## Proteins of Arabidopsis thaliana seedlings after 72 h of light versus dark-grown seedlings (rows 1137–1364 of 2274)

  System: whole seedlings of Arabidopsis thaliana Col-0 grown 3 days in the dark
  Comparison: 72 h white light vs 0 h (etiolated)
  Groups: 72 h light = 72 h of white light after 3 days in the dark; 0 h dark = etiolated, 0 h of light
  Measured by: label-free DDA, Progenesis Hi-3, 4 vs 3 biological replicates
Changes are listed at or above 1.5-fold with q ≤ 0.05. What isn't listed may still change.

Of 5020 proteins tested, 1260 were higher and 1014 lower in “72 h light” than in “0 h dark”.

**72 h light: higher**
PPD2 (PsbP domain-containing protein 2, chloroplastic) [Q8VY52]: 3.6x, 4/4 agree; TOM2AH2 (Tetraspanin-18) [Q93XY5]: 3.6x, 4/4 agree; At4g28740 (LOW PSII ACCUMULATION-like protein) [AT4G28740]: 3.6x, 4/4 agree; CLPC2 (Chaperone protein ClpC2, chloroplastic) [Q9SXJ7]: 3.6x, 4/4 agree; GSA2 (Glutamate-1-semialdehyde 2,1-aminomutase 2, chloroplastic) [Q42522]: 3.6x, 4/4 agree; At5g01010 (Uncharacterized protein At5g01010) [AT5G01010]: 3.6x, 4/4 agree; At5g45160 (Protein ROOT HAIR DEFECTIVE 3 homolog 2) [Q9FKE9]: 3.6x, 4/4 agree; SSL11 (Protein STRICTOSIDINE SYNTHASE-LIKE 11) [P92976]: 3.6x, 4/4 agree; CPN60A1 (Chaperonin 60 subunit alpha 1, chloroplastic) [P21238]: 3.6x, 4/4 agree; AAO2 (Indole-3-acetaldehyde oxidase) [Q7G192]: 3.6x, 4/4 agree; FTRC (Ferredoxin-thioredoxin reductase catalytic chain, chloroplastic) [Q9SJ89]: 3.6x, 4/4 agree; RPL35B/RPL35C/RPL35D (Large ribosomal subunit protein uL29y) [O80626]: 3.6x, 4/4 agree; RPL6 (Large ribosomal subunit protein uL6c) [O23049]: 3.6x, 4/4 agree; PAO (Pheophorbide a oxygenase, chloroplastic) [Q9FYC2]: 3.6x, 4/4 agree; GSA1 (Glutamate-1-semialdehyde 2,1-aminomutase 1, chloroplastic) [P42799]: 3.6x, 4/4 agree; REC3 (Protein REDUCED CHLOROPLAST COVERAGE 3) [F4HZK4]: 3.6x, 4/4 agree; At4g12980 (Cytochrome b561 and DOMON domain-containing protein At4g12980) [Q9SV71]: 3.5x, 4/4 agree; PRXQ (Peroxiredoxin Q, chloroplastic) [Q9LU86]: 3.5x, 4/4 agree; At3g10970 (Haloacid dehalogenase-like hydrolase (HAD) superfamily protein) [AT3G10970]: 3.5x, 4/4 agree; DHAR3 (Glutathione S-transferase DHAR3, chloroplastic) [Q8LE52]: 3.5x, 4/4 agree; At3g27390 (Uncharacterized membrane protein At3g27390) [Q8GUM4]: 3.5x, 4/4 agree; MFP1 (MAR-binding filament-like protein 1) [Q9LW85]: 3.5x, 4/4 agree.
At1g36320 (Uncharacterized protein) [AT1G36320]: 3.5x, 4/4 agree; At1g03680 (Thioredoxin M1, chloroplastic) [O48737]: 3.5x, 4/4 agree; UGT73C5 (UDP-glycosyltransferase 73C5) [Q9ZQ94]: 3.5x, 4/4 agree; ASN3 (Asparagine synthetase [glutamine-hydrolyzing] 3) [Q9LFU1]: 3.5x, 4/4 agree; SBE2.1 (1,4-alpha-glucan-branching enzyme 2-1, chloroplastic/amyloplastic) [O23647]: 3.5x, 4/4 agree; GGPPS1/At3g14510/At3g32040 (Heterodimeric geranylgeranyl pyrophosphate synthase large subunit 1, chloroplastic) [P34802]: 3.5x, 4/4 agree; At5g14460 (tRNA pseudouridine(55) synthase) [AT5G14460]: 3.5x, 4/4 agree; LPA3 (Protein LPA3) [Q8H0W0]: 3.5x, 4/4 agree; PTAC5 (Protein disulfide isomerase pTAC5, chloroplastic) [A1A6M1]: 3.5x, 4/4 agree; At1g60990 (Putative transferase At1g60990, chloroplastic) [Q681Y3]: 3.5x, 4/4 agree; rpoA (DNA-directed RNA polymerase subunit alpha) [P56762]: 3.5x, 4/4 agree; LACS8 (Long chain acyl-CoA synthetase 8) [Q9SJD4]: 3.5x, 4/4 agree; At2g44210 (At2g44210/F4I1.2) [AT2G44210]: 3.5x, 4/4 agree; ASA2 (Anthranilate synthase alpha subunit 2, chloroplastic) [P32069]: 3.5x, 4/4 agree; At5g06220 (Uncharacterized protein At5g06220) [AT5G06220]: 3.5x, 4/4 agree; TIG (Trigger factor-like protein TIG, Chloroplastic) [Q8S9L5]: 3.5x, 4/4 agree; CPN60B2 (Chaperonin 60 subunit beta 2, chloroplastic) [Q9LJE4]: 3.4x, 4/4 agree; CPN60B1 (Chaperonin 60 subunit beta 1, chloroplastic) [P21240]: 3.4x, 4/4 agree; At2g35830 (AT2G35830 protein) [AT2G35830]: 3.4x, 4/4 agree; IF3-4 (Translation initiation factor IF3-4, chloroplastic) [Q94B52]: 3.4x, 4/4 agree; ISPF (2-C-methyl-D-erythritol 2,4-cyclodiphosphate synthase, chloroplastic) [Q9CAK8]: 3.4x, 4/4 agree; GLUTRBP (Glutamyl-tRNA reductase-binding protein, chloroplastic) [Q9LU39]: 3.4x, 4/4 agree.
GLDP2 (Glycine dehydrogenase (decarboxylating) 2, mitochondrial) [O80988]: 3.4x, 4/4 agree; PPOX1 (Protoporphyrinogen oxidase 1, chloroplastic) [P55826]: 3.4x, 4/4 agree; FAB2/S-ACP-DES3/S-ACP-DES2 (Stearoyl-[acyl-carrier-protein] 9-desaturase 7, chloroplastic) [O22832]: 3.4x, 4/4 agree; ABCB28 (ABC transporter B family member 28) [Q8LPQ6]: 3.4x, 4/4 agree; ATP1 (Probable pterin-4-alpha-carbinolamine dehydratase, chloroplastic) [Q9LU63]: 3.4x, 4/4 agree; PSRP5 (Large ribosomal subunit protein cL37) [Q9LER7]: 3.4x, 4/4 agree; CITRX (Thioredoxin-like protein CITRX, chloroplastic) [Q9M7X9]: 3.4x, 4/4 agree; TIM (Triosephosphate isomerase, chloroplastic) [Q9SKP6]: 3.3x, 4/4 agree; DEGP1 (Protease Do-like 1, chloroplastic) [O22609]: 3.3x, 4/4 agree; At1g06550 (3-hydroxyisobutyryl-CoA hydrolase-like protein 5) [Q9SHJ8]: 3.3x, 4/4 agree; CHI1 (Chalcone--flavanone isomerase 1) [P41088]: 3.3x, 4/4 agree; CP1 (Calcium-binding protein CP1) [Q9FDX6]: 3.3x, 4/4 agree; SQD1 (UDP-sulfoquinovose synthase, chloroplastic) [O48917]: 3.3x, 4/4 agree; CXE5/CXE3 (Probable carboxylesterase 5) [Q9FX94]: 3.3x, 4/4 agree; FLN1 (Fructokinase-like 1, chloroplastic) [Q9M394]: 3.3x, 4/4 agree; MAMYB (Transcription factor MAMYB) [Q9ASQ2]: 3.3x, 4/4 agree; GDH3 (Glycine cleavage system H protein 3, mitochondrial) [Q9LQL0]: 3.3x, 4/4 agree; OASB (Cysteine synthase, chloroplastic/chromoplastic) [P47999]: 3.3x, 4/4 agree; FTSH8 (ATP-dependent zinc metalloprotease FTSH 8, chloroplastic) [Q8W585]: 3.3x, 4/4 agree; TBL45 (Protein trichome birefringence-like 45) [O80872]: 3.3x, 4/4 agree; At2g36835 ((thale cress) hypothetical protein) [AT2G36835]: 3.2x, 4/4 agree; ndhN (NAD(P)H-quinone oxidoreductase subunit N, chloroplastic) [Q9LVM2]: 3.2x, 4/4 agree.
BAS1 (2-Cys peroxiredoxin BAS1, chloroplastic) [Q96291]: 3.2x, 4/4 agree; XTH31 (Xyloglucan endotransglucosylase/hydrolase protein 31) [P93046]: 3.2x, 4/4 agree; EGY1 (Probable zinc metalloprotease EGY1, chloroplastic) [Q949Y5]: 3.2x, 4/4 agree; RH3 (DEAD-box ATP-dependent RNA helicase 3, chloroplastic) [Q8L7S8]: 3.2x, 4/4 agree; UGT76C2 (UDP-glycosyltransferase 76C2) [Q9FIA0]: 3.2x, 4/4 agree; At4g30620 (Nucleoid-associated protein At4g30620, chloroplastic) [Q9M098]: 3.2x, 4/4 agree; SCPL46 (Serine carboxypeptidase-like 46) [Q8VY01]: 3.2x, 4/4 agree; CLPP6 (ATP-dependent Clp protease proteolytic subunit 6, chloroplastic) [Q9SAA2]: 3.2x, 4/4 agree; CP31B (RNA-binding protein CP31B, chloroplastic) [Q9FGS0]: 3.2x, 4/4 agree; SPPA (Serine protease SPPA, chloroplastic) [Q9C9C0]: 3.2x, 4/4 agree; RPS20 (Small ribosomal subunit protein bS20c) [Q9ASV6]: 3.2x, 4/4 agree; CEP3 (KDEL-tailed cysteine endopeptidase CEP3) [Q9STL5]: 3.2x, 4/4 agree; MENB (1,4-dihydroxy-2-naphthoyl-CoA synthase, peroxisomal) [Q8GYN9]: 3.2x, 4/4 agree; At5g06290 (2-Cys peroxiredoxin BAS1-like, chloroplastic) [Q9C5R8]: 3.2x, 4/4 agree; CM1 (Chorismate mutase 1, chloroplastic) [P42738]: 3.2x, 4/4 agree; PAP6 (Plastid-lipid-associated protein 6, chloroplastic) [Q9LW57]: 3.1x, 4/4 agree; UBP13 (Ubiquitin C-terminal hydrolase 13) [Q84WU2]: 3.1x, 4/4 agree; UBP12 (Ubiquitin C-terminal hydrolase 12) [Q9FPT1]: 3.1x, 4/4 agree; AMY3 (Alpha-amylase 3, chloroplastic) [Q94A41]: 3.1x, 4/4 agree; At2g21530 (At2g21530) [AT2G21530]: 3.1x, 4/4 agree; PER42 (Peroxidase 42) [Q9SB81]: 3.1x, 4/4 agree; ADT3/ADT4/ADT5 (Arogenate dehydratase 3, chloroplastic) [Q9ZUY3]: 3.1x, 4/4 agree.
CLPC1 (Chaperone protein ClpC1, chloroplastic) [Q9FI56]: 3.1x, 4/4 agree; At1g06650 (1-aminocyclopropane-1-carboxylate oxidase homolog 3) [Q8H1S4]: 3.1x, 4/4 agree; CCD1 (Carotenoid 9,10(9',10')-cleavage dioxygenase 1) [O65572]: 3.1x, 4/4 agree; AT4G39040.1: 3.1x, 4/4 agree; ISPG (4-hydroxy-3-methylbut-2-en-1-yl diphosphate synthase (ferredoxin), chloroplastic) [F4K0E8]: 3.1x, 4/4 agree; PGPP1 (Phosphatidylglycerophosphate phosphatase 1, chloroplastic/mitochondrial) [Q9LXR9]: 3.1x, 4/4 agree; SUC1 (Sucrose transport protein SUC1) [Q39232]: 3.1x, 4/4 agree; At3g18790 ((thale cress) hypothetical protein) [AT3G18790]: 3.1x, 4/4 agree; At2g35410 (Putative chloroplast RNA binding protein) [AT2G35410]: 3.1x, 4/4 agree; At1g78820 (EP1-like glycoprotein 1) [Q9ZVA1]: 3.1x, 4/4 agree; TL17 (Thylakoid lumenal 17.4 kDa protein, chloroplastic) [P81760]: 3.1x, 4/4 agree; HISN1A (ATP phosphoribosyltransferase 1, chloroplastic) [Q9S762]: 3.1x, 4/4 agree; At3g08740 (Elongation factor P (EF-P) family protein) [AT3G08740]: 3.1x, 4/4 agree; FKBP16-1 (Peptidyl-prolyl cis-trans isomerase FKBP16-1, chloroplastic) [Q944B0]: 3.1x, 4/4 agree; CYP20-3 (Peptidyl-prolyl cis-trans isomerase CYP20-3, chloroplastic) [P34791]: 3x, 4/4 agree; GSTL3 (Glutathione S-transferase L3) [Q9LZ06]: 3x, 4/4 agree; APG3 (Peptide chain release factor APG3, chloroplastic) [Q8RX79]: 3x, 4/4 agree; PNSL1 (Photosynthetic NDH subunit of lumenal location 1, chloroplastic) [O80634]: 3x, 4/4 agree; PSAT2 (Phosphoserine aminotransferase 2, chloroplastic) [Q9SHP0]: 3x, 4/4 agree; RPL1 (Large ribosomal subunit protein uL1c) [Q9LY66]: 3x, 4/4 agree; OEP37 (Outer envelope pore protein 37, chloroplastic) [O80565]: 3x, 4/4 agree; At4g16180 (Uncharacterized protein) [AT4G16180]: 3x, 4/4 agree.
At3g12760 (Defective in cullin neddylation protein) [AT3G12760]: 3x, 4/4 agree; RPL31 (Large ribosomal subunit protein bL31c) [Q9FWS4]: 3x, 4/4 agree; At4g31530 (NAD(P)-binding domain-containing protein) [AT4G31530]: 3x, 4/4 agree; DJ1F (DJ-1 protein homolog F) [Q9M1G8]: 3x, 4/4 agree.

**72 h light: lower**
AP4M (AP-4 complex subunit mu) [Q9SB50]: 2.1x, 4/4 agree; At4g31340 (Uncharacterized protein At4g31340) [AT4G31340]: 2.1x, 4/4 agree; ASD1 (Alpha-L-arabinofuranosidase 1) [Q9SG80]: 2.1x, 4/4 agree; NEK5/NEK1 (Serine/threonine-protein kinase Nek5) [Q0WPH8]: 2.1x, 4/4 agree; AT3G53990.1: 2x, 4/4 agree; CPN10 (10 kDa chaperonin, mitochondrial) [P34893]: 2x, 4/4 agree; PME18 (Pectinesterase/pectinesterase inhibitor 18) [Q1JPL7]: 2x, 4/4 agree; ACA2/ACA7 (Calcium-transporting ATPase 2, plasma membrane-type) [O81108]: 2x, 4/4 agree; At4g15750 ((thale cress) hypothetical protein) [AT4G15750]: 2x, 4/4 agree; SYP122 (Syntaxin-122) [Q9SVC2]: 2x, 4/4 agree; MIA40 (Mitochondrial intermembrane space import and assembly protein 40 homolog) [Q8GYJ4]: 2x, 4/4 agree; At3g62370 (AT3G62370 protein) [AT3G62370]: 2x, 4/4 agree; At3g13510 ((thale cress) hypothetical protein) [AT3G13510]: 2x, 4/4 agree; PER50 (Peroxidase 50) [Q43731]: 2x, 4/4 agree; XTH4 (Xyloglucan endotransglucosylase/hydrolase protein 4) [Q39099]: 2x, 4/4 agree; XXT2/XXT1 (Xyloglucan 6-xylosyltransferase 2) [O22775]: 2x, 4/4 agree; CSY3 (Citrate synthase 3, peroxisomal) [Q9SJH7]: 2x, 4/4 agree; FLA9 (Fasciclin-like arabinogalactan protein 9) [Q9ZWA8]: 2x, 4/4 agree; SAM1 (S-adenosylmethionine synthase 1) [P23686]: 2x, 4/4 agree; MT-CYB (Cytochrome b) [P42792]: 2x, 4/4 agree; SCPL35 (Serine carboxypeptidase-like 35) [Q9LEY1]: 2x, 4/4 agree; GAUT4 (Probable galacturonosyltransferase 4) [Q93ZX7]: 2x, 4/4 agree; At5g22580 (Stress-response A/B barrel domain-containing protein At5g22580) [Q9FK81]: 2x, 4/4 agree; CYTB5-D (Cytochrome B5 isoform D) [Q9ZWT2]: 2x, 4/4 agree; AGD8 (Probable ADP-ribosylation factor GTPase-activating protein AGD8) [Q8H100]: 2x, 4/4 agree; FER (Receptor-like protein kinase FERONIA) [Q9SCZ4]: 2x, 4/4 agree; RBP47B (Polyadenylate-binding protein RBP47B) [Q0WW84]: 2x, 4/4 agree; At4g01700 (Glycoside hydrolase family 19 catalytic domain-containing protein) [AT4G01700]: 2x, 4/4 agree; CSY4/CSY5 (Citrate synthase 4, mitochondrial) [P20115]: 2x, 4/4 agree; FREE1 (Protein FREE1) [Q9ASS2]: 2x, 4/4 agree.
AT5G47950.1: 2x, 4/4 agree; PAT07 (Probable protein S-acyltransferase 7) [Q0WQK2]: 2x, 4/4 agree; PORB (Protochlorophyllide reductase B, chloroplastic) [P21218]: 2x, 4/4 agree; CPRD49 (GDSL esterase/lipase CPRD49) [Q9SRM5]: 2x, 4/4 agree; At4g13360 (3-hydroxyisobutyryl-CoA hydrolase-like protein 3, mitochondrial) [Q9T0K7]: 2x, 4/4 agree; PATL2 (Patellin-2) [Q56ZI2]: 2x, 4/4 agree; At3g03570 ((thale cress) hypothetical protein) [AT3G03570]: 2x, 4/4 agree; VHA-G2 (V-type proton ATPase subunit G2) [O82629]: 2x, 4/4 agree; At1g23440 ((thale cress) hypothetical protein) [AT1G23440]: 2x, 4/4 agree; At1g14930 ((thale cress) hypothetical protein) [AT1G14930]: 2x, 4/4 agree; CESA3 (Cellulose synthase A catalytic subunit 3 [UDP-forming]) [Q941L0]: 2x, 4/4 agree; At2g21160 (Translocon-associated protein subunit alpha) [P45434]: 2x, 4/4 agree; FER2 (Ferritin-2, chloroplastic) [Q9SRL5]: 2x, 4/4 agree; At3g49310 (Uncharacterized protein At3g49310) [AT3G49310]: 2x, 4/4 agree; At1g64330 (At1g64330) [AT1G64330]: 2x, 4/4 agree; PIP1-3 (Aquaporin PIP1-3) [Q08733]: 2x, 4/4 agree; RPN9A (26S proteasome non-ATPase regulatory subunit 13 homolog A) [Q8RWF0]: 2x, 4/4 agree; IMPA3 (Importin subunit alpha-3) [O04294]: 2x, 4/4 agree; MTN1 (5'-methylthioadenosine nucleosidase) [Q9T0I8]: 2x, 4/4 agree; At2g40730 (CTEXP) [AT2G40730]: 2x, 4/4 agree; PVA13 (Vesicle-associated protein 1-3) [Q84WW5]: 2x, 4/4 agree; At4g14360 (Probable methyltransferase PMT3) [Q93YV7]: 2x, 4/4 agree; At4g29270 (Acid phosphatase) [AT4G29270]: 2x, 4/4 agree; WDL4 (Protein WVD2-like 4) [Q9SJ62]: 2x, 4/4 agree; RABA1F (Ras-related protein RABA1f) [Q9FJH0]: 2x, 4/4 agree; At2g45060 (Alanine-tRNA ligase) [AT2G45060]: 2x, 4/4 agree; MSR2 (Protein MANNAN SYNTHESIS-RELATED 2) [Q0WPA5]: 2x, 4/4 agree; UBC27 (Ubiquitin-conjugating enzyme E2 27) [Q9FI61]: 2x, 4/4 agree; ATI2 (ATG8-interacting protein 2) [Q8VY98]: 2x, 4/4 agree; At1g52360 (Coatomer subunit beta'-2) [Q9C827]: 2x, 4/4 agree.
PAH2 (Phosphatidate phosphatase PAH2) [Q9FMN2]: 2x, 4/4 agree; At1g47710 (Serpin-ZX) [Q9S7T8]: 2x, 4/4 agree; PPI1 (Proton pump-interactor 1) [O23144]: 2x, 4/4 agree; ARAC4/ARAC5 (Rac-like GTP-binding protein ARAC4) [Q38919]: 2x, 4/4 agree; At3g05500 (REF/SRPP-like protein At3g05500) [Q9MA63]: 2x, 4/4 agree; At3g04780 (PITH domain-containing protein At3g04780) [Q9SQZ9]: 2x, 4/4 agree; RBL15 (Rhomboid-like protein 15) [Q8LB17]: 2x, 4/4 agree; LSM1A (Sm-like protein LSM1A) [Q945P8]: 1.9x, 4/4 agree; VSR7 (Vacuolar-sorting receptor 7) [Q8L7E3]: 1.9x, 4/4 agree; AAE5/AAE8/AAE6 (Probable acyl-activating enzyme 5, peroxisomal) [Q9FFE6]: 1.9x, 4/4 agree; TUBB6 (Tubulin beta-6 chain) [P29514]: 1.9x, 4/4 agree; CESA1 (Cellulose synthase A catalytic subunit 1 [UDP-forming]) [O48946]: 1.9x, 4/4 agree; GAT1 (Thioredoxin M3, chloroplastic) [Q9SEU7]: 1.9x, 4/4 agree; 3BETAHSD/D1/3BETAHSD/D2 (3beta-hydroxysteroid-dehydrogenase/decarboxylase isoform 1) [Q9FX01]: 1.9x, 4/4 agree; UGD2 (UDP-glucose 6-dehydrogenase 2) [Q9LIA8]: 1.9x, 4/4 agree; At5g20200 (Nucleoporin-like protein) [AT5G20200]: 1.9x, 4/4 agree; At1g49740 ((thale cress) hypothetical protein) [AT1G49740]: 1.9x, 4/4 agree; At4g16800 (Probable enoyl-CoA hydratase 2, mitochondrial) [F4JML5]: 1.9x, 4/4 agree; PER31 (Peroxidase 31) [Q9LHA7]: 1.9x, 4/4 agree; WIN2 (Probable protein phosphatase 2C 59) [Q8RXV3]: 1.9x, 4/4 agree; FDH1 (Formate dehydrogenase, chloroplastic/mitochondrial) [Q9S7E4]: 1.9x, 4/4 agree; At3g13060 (YTH domain-containing family protein) [AT3G13060]: 1.9x, 4/4 agree; TIL (Temperature-induced lipocalin-1) [Q9FGT8]: 1.9x, 4/4 agree; At1g16870 (Small ribosomal subunit protein mS29) [AT1G16870]: 1.9x, 4/4 agree; AT4G36600.1: 1.9x, 4/4 agree; PME51 (Probable pectinesterase/pectinesterase inhibitor 51) [Q9LXD9]: 1.9x, 4/4 agree; EML (Embryogenesis-like protein) [Q9M9H3]: 1.9x, 4/4 agree; CCOAOMT1 (Caffeoyl-CoA O-methyltransferase 1) [O49499]: 1.9x, 4/4 agree; UGD1 (UDP-glucose 6-dehydrogenase 1) [Q9FZE1]: 1.9x, 4/4 agree; At5g11680 (Classical AGP protein) [AT5G11680]: 1.9x, 4/4 agree.
At5g62550 (Microtubule-associated futsch-like protein) [AT5G62550]: 1.9x, 4/4 agree; HISN5A (Imidazoleglycerol-phosphate dehydratase 1, chloroplastic) [P34047]: 1.9x, 4/4 agree; CSE (Caffeoylshikimate esterase) [Q9C942]: 1.9x, 4/4 agree; At2g36480 (Uncharacterized protein At2g36480) [AT2G36480]: 1.9x, 4/4 agree; At1g16810 ((thale cress) hypothetical protein) [AT1G16810]: 1.9x, 4/4 agree; SLY1 (SEC1 family transport protein SLY1) [Q9SL48]: 1.9x, 4/4 agree; IPK2b (Inositol polyphosphate multikinase beta) [Q9FLT2]: 1.9x, 4/4 agree; At1g56580 ((thale cress) hypothetical protein) [AT1G56580]: 1.9x, 4/4 agree; TOR1 (Microtubule-associated protein TORTIFOLIA1) [Q9T041]: 1.9x, 4/4 agree; SYP32 (Syntaxin-32) [Q9LK09]: 1.9x, 4/4 agree; PHOS32 (Universal stress protein PHOS32) [Q8VYN9]: 1.9x, 4/4 agree; UGT85A2 (UDP-glycosyltransferase 85A2) [Q9ZWJ3]: 1.9x, 4/4 agree; At3g63000 (NPL4-like protein 1) [Q9LYC2]: 1.9x, 4/4 agree; LACS7 (Long chain acyl-CoA synthetase 7, peroxisomal) [Q8LKS5]: 1.9x, 4/4 agree; VPS26B (Vacuolar protein sorting-associated protein 26B) [Q9T091]: 1.9x, 4/4 agree; At1g65010 (Putative WEB family protein At1g65010, chloroplastic) [F4I8B9]: 1.9x, 4/4 agree; At3g45310 (Thiol protease aleurain-like) [Q8RWQ9]: 1.9x, 4/4 agree; HRD3A/HRD3B (ERAD-associated E3 ubiquitin-protein ligase component HRD3A) [Q9LM25]: 1.9x, 4/4 agree; PTEN2A (Phosphatidylinositol 3,4,5-trisphosphate 3-phosphatase and protein-tyrosine-phosphatase PTEN2A) [Q9LT75]: 1.9x, 4/4 agree; At1g60070 (AP-1 complex subunit gamma-2) [Q9ZUI6]: 1.9x, 4/4 agree; At1g16210 (Coiled-coil domain-containing protein) [AT1G16210]: 1.9x, 4/4 agree; At5g52580 (TBC1 domain family member 15) [AT5G52580]: 1.9x, 4/4 agree; RAP74 (Transcription initiation factor IIF subunit alpha) [Q9SU25]: 1.9x, 4/4 agree; At2g39420 (Putative phospholipase) [AT2G39420]: 1.9x, 4/4 agree.